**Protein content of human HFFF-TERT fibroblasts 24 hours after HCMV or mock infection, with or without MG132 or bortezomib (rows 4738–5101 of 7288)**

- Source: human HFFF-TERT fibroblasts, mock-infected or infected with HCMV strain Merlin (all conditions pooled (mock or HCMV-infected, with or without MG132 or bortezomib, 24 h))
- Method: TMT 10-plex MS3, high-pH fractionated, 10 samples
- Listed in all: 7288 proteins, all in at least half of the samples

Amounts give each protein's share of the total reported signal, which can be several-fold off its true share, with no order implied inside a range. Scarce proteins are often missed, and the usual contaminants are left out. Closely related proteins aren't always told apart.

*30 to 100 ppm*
- ABCD1
- ABL2
- ACAD11
- ACP2
- ADCY9
- ADO
- ADPRS
- ALG9
- ALKBH3
- ANKIB1
- APLF
- APOL6
- APOOL
- ARFRP1
- ARID5B
- ASB8
- ASCC2
- ATP6V0A2
- ATP9A
- ATPAF1
- ATRN
- BCL6
- BECN1
- BET1
- BICC1
- BRD7
- BRMS1L
- BTBD2
- BUD13
- C18orf21
- C1orf21
- C6orf89
- CAB39L
- CALHM5
- CBL
- CBX8
- CD40
- CD47
- CDC42EP1
- CDK5
- CDR2
- CHCHD4
- CHCHD6
- CHRM2
- CISD3
- CLP1
- CNOT11
- COA6
- COMMD5
- COX7A2
- CPEB2
- CREB3L1
- CREB3L2
- CXCL12
- CXXC1
- DDX52
- DENND5A
- DGKZ
- DHX32
- DMAC2
- DNMT3A
- DPH6
- DPY19L4
- DR1
- DTL
- DUS3L
- E2F4
- EARS2
- ELP4
- ERAL1
- ESS2
- FADS3
- FAHD2A
- FAIM
- FAM120C
- FAM83G
- FBXO11
- FBXO9
- FCGRT
- FERMT1
- FIG4
- FLT1
- FNTB
- GALNT6
- GATB
- GET4
- GGNBP2
- GLI2
- GLRX2
- GNA12
- GNAI1
- GNAO1
- GNG5
- GRAMD2B
- GSDMD
- HDAC3
- HEATR6
- HELZ
- IFT172
- IFT43
- IGFN1
- INTS11
- IREB2
- ISCU
- KANSL1
- KATNA1
- KCTD18
- KHNYN
- KIF16B
- KIF23
- KIF3C
- KIFAP3
- LARP1B
- LAYN
- LENG8
- LEO1
- LPCAT2
- LRP8
- LTBP2
- LYPLAL1
- LZTR1
- MAB21L2
- MAN1A1
- MANBAL
- MAP3K4
- MAP4K3
- MAPK8
- MARK4
- MCAT
- MCC
- MCEE
- MCRIP1
- MECR
- MED24
- MED27
- METTL26
- MFF
- MGAT2
- MID1IP1
- MID2
- MLPH
- MLX
- MPG
- MRPL54
- MRPS16
- MT1H
- MYZAP
- NAB1
- NCAPD3
- NDUFA11
- NDUFS5
- NECTIN2
- NEDD4L
- NEK4
- NEPRO
- NHP2
- NME7
- NOC4L
- NOM1
- NPAT
- NPEPL1
- NRBF2
- NSMAF
- NUDT1
- NUP42
- NUS1
- OAS2
- ORC2
- OSBPL5
- PARS2
- PCBD1
- PCGF2
- PDCD6
- PDE1C
- PDRG1
- PEX1
- PHAF1
- PHKB
- PID1
- PIGT
- PIP4P1
- PITHD1
- PLEKHA1
- PLEKHA6
- PLPP3
- PLSCR1
- PMF1
- POLR2I
- POMGNT1
- PPFIBP2
- PPM1B
- PPP1R14B
- PPP1R9A
- PRAG1
- PSMB2
- PTER
- PTK2B
- PTP4A1
- PTPN2
- PTPN9
- PTPRF
- QPRT
- RAB22A
- RABEPK
- RANBP6
- RBM18
- RBM33
- RCL1
- REV3L
- RNASEH2C
- RNF13
- RNF31
- RSAD2
- RTL8C
- SAP30
- SBNO1
- SCARF2
- SCML2
- SCO2
- SDC2
- SELENOS
- SESN2
- SFSWAP
- SHCBP1
- SIDT2
- SIRT1
- SLBP
- SLC16A1
- SMARCAL1
- SMARCB1
- SMYD3
- SPATA20
- STK17A
- SYF2
- SYTL2
- TACO1
- TANC2
- TAPT1
- TARS2
- TASP1
- TBC1D24
- TCEAL7
- TCF12
- TERF1
- TFB2M
- TFPI
- TGS1
- THOC6
- TIMM21
- TIMM9
- TK1
- TMCO3
- TMEM109
- TMEM63B
- TMLHE
- TOR4A
- TPCN1
- TPST1
- TRAF5
- TRAF7
- TRAPPC2L
- TRAPPC4
- TRIM22
- TRIM27
- TSC22D1
- TSC22D3
- TTI2
- TUT1
- TXN2
- TXNL4B
- UBQLN1
- UPF3A
- UQCC2
- UQCRH
- UXT
- VGLL4
- VMA22
- VPS25
- WDFY1
- WDR59
- WFDC1
- ZCCHC17
- ZFAND6
- ZFHX4
- ZFP36L2
- ZFX
- ZNF106
- ZNF280C
- ZNF512B
- ZNF561

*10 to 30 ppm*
gene_name	organism
ACYP2	Homo sapiens
AFG1L	Homo sapiens
AMPH	Homo sapiens
APBB1IP	Homo sapiens
ARRB2	Homo sapiens
ATP13A3	Homo sapiens
BRPF3	Homo sapiens
C14orf119	Homo sapiens
C2CD2	Homo sapiens
CEMIP2	Homo sapiens
COMMD8	Homo sapiens
CTH	Homo sapiens
DDX28	Homo sapiens
DTWD1	Homo sapiens
EDEM3	Homo sapiens
ERI1	Homo sapiens
FAM118A	Homo sapiens
FBXO3	Homo sapiens
FEM1C	Homo sapiens
FGD6	Homo sapiens
GEMIN2	Homo sapiens
GINS4	Homo sapiens
GPR176	Homo sapiens
HACL1	Homo sapiens
HAUS2	Homo sapiens
IFI44	Homo sapiens
INPP5F	Homo sapiens
INTS8	Homo sapiens
KDELR3	Homo sapiens
KYAT3	Homo sapiens
LIMD2	Homo sapiens
MAFF	Homo sapiens
MBNL2	Homo sapiens
MOB3A	Homo sapiens
MRPL48	Homo sapiens
MRPS25	Homo sapiens
MSTO1	Homo sapiens
MUL1	Homo sapiens
MYO19	Homo sapiens
NDUFS6	Homo sapiens
NELFCD	Homo sapiens
NEMP1	Homo sapiens
NLE1	Homo sapiens
NOL10	Homo sapiens
NSMCE2	Homo sapiens
NUDT2	Homo sapiens
PCID2	Homo sapiens
PHLDA3	Homo sapiens
PIK3CA	Homo sapiens
PPT1	Homo sapiens
PRXL2C	Homo sapiens
RAD54L2	Homo sapiens
RANBP10	Homo sapiens
RDH13	Homo sapiens
REST	Homo sapiens
RHBDF1	Homo sapiens
RPUSD2	Homo sapiens
RUSF1	Homo sapiens
SDE2	Homo sapiens
SGCE	Homo sapiens
SMURF1	Homo sapiens
SNX15	Homo sapiens
TADA3	Homo sapiens
TBC1D20	Homo sapiens
TEP1	Homo sapiens
TINF2	Homo sapiens
TMEM115	Homo sapiens
TMEM245	Homo sapiens
TOMM7	Homo sapiens
TRIP13	Homo sapiens
TTC14	Homo sapiens
UL117	Human cytomegalovirus
UL17	Human cytomegalovirus
WDR77	Homo sapiens